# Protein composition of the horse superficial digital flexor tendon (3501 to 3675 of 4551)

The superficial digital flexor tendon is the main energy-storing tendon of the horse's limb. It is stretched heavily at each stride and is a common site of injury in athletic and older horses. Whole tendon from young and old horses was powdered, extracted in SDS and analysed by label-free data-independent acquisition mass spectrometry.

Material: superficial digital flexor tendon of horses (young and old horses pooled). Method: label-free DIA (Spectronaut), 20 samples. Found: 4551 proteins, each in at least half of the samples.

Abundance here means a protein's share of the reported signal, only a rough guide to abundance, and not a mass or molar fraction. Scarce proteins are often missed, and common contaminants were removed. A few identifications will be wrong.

Rank,Gene name,Accession,Name,Amount (ppm),Seen in
3501,C25H9orf78,F7B164,Chromosome 25 C9orf78 homolog,7.9,17/20
3502,NCLN,A0A3Q2HMW2,Nicalin,7.9,19/20
3503,UBAC1,F7BE56,Ubiquitin-associated domain-containing protein 1,7.9,19/20
3504,SASH1,A0A9L0R8A5,SAM and SH3 domain containing 1,7.9,20/20
3505,GREM2,F6XPS4,Gremlin,7.9,16/20
3506,CSRP3,F6V0P8,Cysteine and glycine rich protein 3,7.9,13/20
3507,TEAD1,A0A3Q2LPX7,TEA domain transcription factor 1,7.9,18/20
3508,CDK6,A0A5F5PE88,Cyclin dependent kinase 6,7.9,16/20
3509,REELD1,A0A9L0TNH3,Reeler domain containing 1,7.9,16/20
3510,YME1L1,A0A9L0SPP1,YME1 like 1 ATPase,7.9,11/20
3511,SRPK2,F7DQW6,non-specific serine/threonine protein kinase,7.9,15/20
3512,PGGHG,A0A3Q2KSQ3,Protein-glucosylgalactosylhydroxylysine glucosidase,7.9,14/20
3513,ZFX,A0A9L0TCL4,Zinc finger protein X-linked,7.9,12/20
3514,RAB33B,F7DEB6,"RAB33B, member RAS onco family",7.8,10/20
3515,ABCA8,F7D8B7,ATP binding cassette subfamily A member 8,7.8,20/20
3516,CAP2,A0A3Q2GT36,Adenylyl cyclase-associated protein,7.8,19/20
3517,CAND2,A0A3Q2HDN1,Cullin associated and neddylation dissociated 2 (putative),7.8,12/20
3518,ZC3H18,F7BE01,Zinc finger CCCH-type containing 18,7.8,19/20
3519,UBE2F,A0A5F5Q1T7,Ubiquitin conjugating enzyme E2 F (putative),7.8,18/20
3520,ARAP1,A0A3Q2HRV6,"ArfGAP with RhoGAP domain, ankyrin repeat and PH domain 1",7.8,19/20
3521,SEC24A,F6SQ27,"SEC24 homolog A, COPII coat complex component",7.8,14/20
3522,KIRREL1,A0A9L0RK66,Kirre like nephrin family adhesion molecule 1,7.8,19/20
3523,PHYKPL,F6ZIT3,5-phosphohydroxy-L-lysine phospho-lyase,7.8,12/20
3524,RRAGA,A0A3Q2H8X1,Ras-related GTP-binding protein,7.8,17/20
3525,SMAD1,F6W0G0,Mothers against decapentaplegic homolog,7.7,20/20
3526,RETREG2,F6ZRW1,Reticulophagy regulator family member 2,7.7,19/20
3527,GOSR1,F6YYT5,Golgi SNAP receptor complex member 1,7.7,18/20
3528,THA1,A0A9L0SRY8,Threonine aldolase 1,7.7,16/20
3529,PIP4P1,A0A9L0RJW9,"Phosphatidylinositol-4,5-bisphosphate 4-phosphatase",7.7,20/20
3530,RBCK1,A0A5F5PQG7,RanBP-type and C3HC4-type zinc finger-containing protein 1,7.7,18/20
3531,DEPTOR,F6S6A9,DEP domain containing MTOR interacting protein,7.7,13/20
3532,TRMT5,A0A9L0S840,tRNA (guanine(37)-N1)-methyltransferase,7.7,14/20
3533,FAM114A2,A0A9L0QZ70,Family with sequence similarity 114 member A2,7.7,19/20
3534,KIF2A,A0A9L0SBA2,Kinesin-like protein,7.7,18/20
3535,ANKMY2,F7A273,Ankyrin repeat and MYND domain containing 2,7.7,17/20
3536,MAP4K4,A0A9L0SLZ4,non-specific serine/threonine protein kinase,7.7,16/20
3537,CARNS1,F6T6M5,Carnosine synthase 1,7.7,17/20
3538,CERS2,F7AMZ3,Ceramide synthase 2,7.7,15/20
3539,ABCB1,A0A3Q2KSZ8,ATP binding cassette subfamily B member 1,7.7,14/20
3540,DIS3,A0A9L0RXM9,"DIS3 homolog, exosome endoribonuclease and 3'-5' exoribonuclease",7.7,20/20
3541,EMC1,F6U072,ER membrane protein complex subunit 1,7.7,18/20
3542,FRMD8,A0A9L0RCR6,FERM domain-containing protein 8,7.7,17/20
3543,OSBPL8,A0A3Q2HUR0,Oxysterol-binding protein,7.6,19/20
3544,LOC111772382,A0A3Q2GX03,Large ribosomal subunit protein uL1m,7.6,17/20
3545,CLPTM1L,A0A3Q2HGR4,Lipid scramblase CLPTM1L,7.6,17/20
3546,MRPL39,A0A9L0R8J5,Mitochondrial ribosomal protein L39,7.6,18/20
3547,PIP4K2A,F6T580,Phosphatidylinositol 5-phosphate 4-kinase type-2 alpha,7.6,20/20
3548,PPP1R18,A0A3Q2HXL7,Protein phosphatase 1 regulatory subunit 18,7.6,18/20
3549,RABEP1,A0A9L0TQ99,"Rabaptin, RAB GTPase binding effector protein 1",7.6,20/20
3550,METAP1,F6R241,Methionine aminopeptidase,7.6,18/20
3551,PDS5B,A0A3Q2H9V8,PDS5 cohesin associated factor B,7.6,20/20
3552,SMOC2,A0A9L0SNT1,SPARC related modular calcium binding 2,7.6,17/20
3553,CDKN2AIP,F6VR43,CDKN2A interacting protein,7.6,16/20
3554,DCAKD,F7BK10,Dephospho-CoA kinase domain containing,7.6,12/20
3555,CNOT9,A0A9L0T5L6,CCR4-NOT transcription complex subunit 9,7.6,19/20
3556,KIF3A,A0A9L0S097,Kinesin-like protein,7.5,16/20
3557,FKBP8,F6RVH1,peptidylprolyl isomerase,7.5,18/20
3558,STEAP2,A0A9L0RI04,STEAP2 metalloreductase,7.5,17/20
3559,CBR4,F6XFP1,3-ketoacyl-[acyl-carrier-protein] reductase beta subunit,7.5,17/20
3560,TBXAS1,A0A9L0T8T9,Thromboxane-A synthase,7.5,17/20
3561,NR2F2,F6V347,COUP transcription factor 2,7.5,15/20
3562,AAK1,F7B0G7,AP2 associated kinase 1,7.5,19/20
3563,P3H4,A0A3Q2HS25,Prolyl 3-hydroxylase family member 4 (inactive),7.5,12/20
3564,ZMAT2,F7CNZ5,Zinc finger matrin-type 2,7.5,16/20
3565,FNBP1L,A0A9L0SNQ9,Formin-binding protein 1-like,7.5,15/20
3566,SELENOO,F6PQA1,Selenoprotein O,7.5,17/20
3567,SCARB1,A0A5F5PFN0,Scavenger receptor class B member 1,7.4,14/20
3568,NCBP1,A0A3Q2GT55,Nuclear cap binding protein subunit 1,7.4,16/20
3569,NUP85,A0A9L0R246,Nuclear pore complex protein Nup85,7.4,17/20
3570,ABCF2,A0A5F5PNE7,ATP binding cassette subfamily F member 2,7.4,17/20
3571,MT-ND2,P48653,NADH-ubiquinone oxidoreductase chain 2,7.4,19/20
3572,NTPCR,F6W380,"Nucleoside-triphosphatase, cancer-related",7.4,17/20
3573,VAMP7,A0A3Q2H4N3,Vesicle associated membrane protein 7,7.4,19/20
3574,PIP4K2B,F7BQA1,Phosphatidylinositol-5-phosphate 4-kinase type 2 beta,7.4,19/20
3575,FHOD1,A0A9L0S7N4,Formin homology 2 domain containing 1,7.4,20/20
3576,FOXO1,F6VYT3,Forkhead box protein O1,7.4,17/20
3577,FMNL2,F7APP8,Formin like 2,7.4,12/20
3578,LYRM4,A0A9L0QX90,Complex 1 LYR protein domain-containing protein,7.4,15/20
3579,SRGAP2,A0A9L0T020,SLIT-ROBO Rho GTPase activating protein 2,7.4,16/20
3580,SLC25A20,F7DCX4,Solute carrier family 25 member 20,7.4,20/20
3581,MTA1,A0A9L0QYQ9,Metastasis associated 1,7.4,16/20
3582,PRKCA,F6W6Q5,Protein kinase C,7.4,20/20
3583,AGFG2,F6W2N3,ArfGAP with FG repeats 2,7.4,19/20
3584,HEG1,A0A9L0S3K4,Heart development protein with EGF like domains 1,7.3,13/20
3585,COPS7B,A0A3Q2HW15,COP9 signalosome subunit 7B,7.3,14/20
3586,HIP1R,A0A5F5Q0P5,Huntingtin interacting protein 1 related,7.3,15/20
3587,MB,P68082,Myoglobin,7.3,19/20
3588,RNF20,A0A3Q2GUF4,E3 ubiquitin protein ligase,7.3,18/20
3589,VAC14,A0A3Q2I8J2,Protein VAC14 homolog,7.3,19/20
3590,AKT1S1,A0A9L0RWW2,AKT1 substrate 1,7.3,19/20
3591,MOB3A,A0A3Q2LPQ3,MOB kinase activator 3A,7.3,17/20
3592,NTAN1,A0A5F5PVE4,N-terminal asparagine amidase,7.3,19/20
3593,NDUFS6,F6XVS1,NADH:ubiquinone oxidoreductase subunit S6,7.3,20/20
3594,CHST3,A0A9L0S0Z3,Sulfotransferase,7.3,15/20
3595,PCYOX1L,F7CS80,Prenylcysteine oxidase 1 like,7.3,17/20
3596,STAR,F6Q5N5,U6 snRNA-associated Sm-like protein LSm1,7.3,17/20
3597,PLPP1,F6U627,Phospholipid phosphatase 1,7.3,17/20
3598,ERGIC3,A0A3Q2I892,Endoplasmic reticulum-Golgi intermediate compartment protein,7.2,18/20
3599,STARD5,F6Y093,StAR related lipid transfer domain containing 5,7.2,20/20
3600,RAPGEF1,A0A5F5PFQ7,Rap guanine nucleotide exchange factor 1,7.2,14/20
3601,HEXIM1,F7DSW2,HEXIM P-TEFb complex subunit 1,7.2,15/20
3602,CCDC115,F6YV01,Coiled-coil domain containing 115,7.2,18/20
3603,FAS,A0A9L0TB11,Tumor necrosis factor receptor superfamily member 6,7.2,17/20
3604,TPRKB,A0A9L0TC47,TP53RK binding protein,7.2,19/20
3605,ECHDC3,A0A5F5PHP4,"Enoyl-CoA hydratase domain-containing protein 3, mitochondrial",7.2,17/20
3606,CLASP2,F6XC09,Cytoplasmic linker associated protein 2,7.2,16/20
3607,PHKG2,A0A9L0S3U2,phosphorylase kinase,7.2,14/20
3608,CHTOP,A0A9L0RBW0,Chromatin target of PRMT1,7.2,18/20
3609,ABI2,A0A3Q2HM56,Abl interactor 2,7.2,16/20
3610,FYCO1,A0A5K1UYJ8,FYVE and coiled-coil domain autophagy adaptor 1,7.2,18/20
3611,THOC3,F7BAN6,THO complex subunit 3,7.2,20/20
3612,NOP2,F6S2Y2,NOP2 nucleolar protein,7.2,16/20
3613,ALKBH5,A0A9L0RJQ4,RNA demethylase ALKBH5,7.2,19/20
3614,ENY2,A0A9L0TJ81,Transcription and mRNA export factor ENY2,7.2,17/20
3615,SARM1,A0A3Q2IMC8,NAD(+) hydrolase SARM1,7.2,17/20
3616,EXOSC6,A0A3Q2L3S5,Exosome component 6,7.2,18/20
3617,GTF2F1,F7DTA0,Transcription initiation factor IIF subunit alpha,7.2,16/20
3618,THOC7,F7C615,THO complex subunit 7 homolog,7.2,18/20
3619,LOC100064952,F7BCP3,"Dol-P-Glc:Glc(2)Man(9)GlcNAc(2)-PP-Dol alpha-1,2-glucosyltransferase",7.2,15/20
3620,PLOD3,F7B3H1,procollagen-lysine 5-dioxygenase,7.2,12/20
3621,SCRIB,F7DK82,Scribble planar cell polarity protein,7.1,19/20
3622,TMEM179B,F7DW42,Transmembrane protein 179B,7.1,17/20
3623,RAB3GAP2,F7DAH6,RAB3 GTPase activating non-catalytic protein subunit 2,7.1,14/20
3624,PTPN12,F6QA73,protein-tyrosine-phosphatase,7.1,19/20
3625,NCOA5,F6TDW3,Nuclear receptor coactivator 5,7.1,18/20
3626,CHCHD4,A0A9L0RLX0,Coiled-coil-helix-coiled-coil-helix domain containing 4,7.1,15/20
3627,CAPN5,A0A3Q2H6E7,Calpain 5,7.1,18/20
3628,ZMPSTE24,F6WEU3,CAAX prenyl protease,7.1,20/20
3629,JPT1,F7A8Z1,Jupiter microtubule associated homolog 1,7.1,17/20
3630,USP15,F6T5N4,Ubiquitin carboxyl-terminal hydrolase,7.1,20/20
3631,LEO1,F7CAA5,RNA polymerase-associated protein LEO1,7.1,15/20
3632,BRD4,F7B3U9,Bromodomain containing 4,7.1,17/20
3633,IRF2BPL,F6Z2Q6,Interferon regulatory factor 2 binding protein like,7.1,18/20
3634,POLB,A0A9L0S1Y4,DNA polymerase,7.1,13/20
3635,PLAT,A0A9L0TLY7,t-plasminogen activator,7.1,20/20
3636,JAGN1,F6XCD5,Protein jagunal homolog 1,7.1,13/20
3637,MAP4K5,A0A9L0TIW4,Mitogen-activated protein kinase kinase kinase kinase 5,7.1,16/20
3638,HACD3,A0A9L0STY7,Very-long-chain (3R)-3-hydroxyacyl-CoA dehydratase,7.1,18/20
3639,FOSL2,F6QEY3,"FOS like 2, AP-1 transcription factor subunit",7.1,18/20
3640,ASAP1,A0A9L0RAK0,"ArfGAP with SH3 domain, ankyrin repeat and PH domain 1",7,20/20
3641,ARHGEF2,A0A9L0S165,Rho guanine nucleotide exchange factor 2,7,19/20
3642,TATDN1,A0A3Q2LKD0,Deoxyribonuclease TATDN1,7,17/20
3643,DOK1,F6U2E6,Docking protein 1,7,20/20
3644,VPS11,A0A5F5PJ74,Vacuolar protein sorting-associated protein 11 homolog,7,12/20
3645,EIPR1,F7BHT8,EARP and GARP complex-interacting protein 1,7,19/20
3646,ADHFE1,F6U0R4,"Hydroxyacid-oxoacid transhydrogenase, mitochondrial",7,18/20
3647,ADGRG1,A0A9L0T474,Adhesion G-protein coupled receptor G1,7,13/20
3648,LOC100057212,A0A3Q2I9E3,NADP-dependent oxidoreductase domain-containing protein,7,17/20
3649,LOC100050797,A0A5F5PP62,Interferon-induced transmembrane protein 1-like,7,16/20
3650,NDUFC2,A0A3Q2L2I0,NADH dehydrogenase [ubiquinone] 1 subunit C2,7,12/20
3651,ITFG1,A0A3Q2KJA9,Integrin alpha FG-GAP repeat containing 1,7,14/20
3652,SPPL2A,A0A9L0R2I1,Signal peptide peptidase like 2A,7,19/20
3653,NEGR1,A0A3Q2H4T0,Neuronal growth regulator 1,7,17/20
3654,BCL2L1,F6WQI0,Bcl-2-like protein 1,7,12/20
3655,PPP4R3A,F7B9V0,SMEK homolog 1,7,18/20
3656,WDR89,F7DVF4,WD repeat-containing protein 89,7,18/20
3657,TXNRD2,A0A3Q2LIE5,thioredoxin-disulfide reductase,7,18/20
3658,PPIL4,F6YB81,Peptidyl-prolyl cis-trans isomerase,7,13/20
3659,POLR2D,A0A3Q2H802,RNA polymerase II subunit D,7,17/20
3660,FGFR1,A0A5F5PNY6,Fibroblast growth factor receptor,7,17/20
3661,RAB3GAP1,F6QUK1,Rab3 GTPase-activating protein catalytic subunit,7,19/20
3662,TGFBR3,F7E1V2,Transforming growth factor beta receptor 3,6.9,20/20
3663,ZNF830,F6Y5B4,Zinc finger protein 830,6.9,18/20
3664,EMC8,A0A5F5PQN3,ER membrane protein complex subunit 8,6.9,15/20
3665,LPCAT1,F6XU44,Lysophosphatidylcholine acyltransferase 1,6.9,18/20
3666,VRK1,A0A9L0SCP8,non-specific serine/threonine protein kinase,6.9,13/20
3667,C11H17orf58,A0A9L0SKZ5,Chromosome 11 C17orf58 homolog,6.9,14/20
3668,ECM2,A0A9L0T2T3,Extracellular matrix protein 2,6.9,18/20
3669,BIN2,F6XI92,Bridging integrator 2,6.9,17/20
3670,SHANK3,A0A5F5Q408,SH3 and multiple ankyrin repeat domains 3,6.9,16/20
3671,EXOC8,F6YSE4,Exocyst complex component 8,6.9,19/20
3672,PSMG1,A0A3Q2HGG8,Proteasome assembly chaperone 1,6.9,17/20
3673,LOC100070616,A0A9L0RAV3,NADP-dependent oxidoreductase domain-containing protein,6.9,13/20
3674,EBNA1BP2,F6WRL2,EBNA1 binding protein 2,6.9,17/20
3675,SGF29,F6ZL45,SAGA complex associated factor 29,6.9,10/20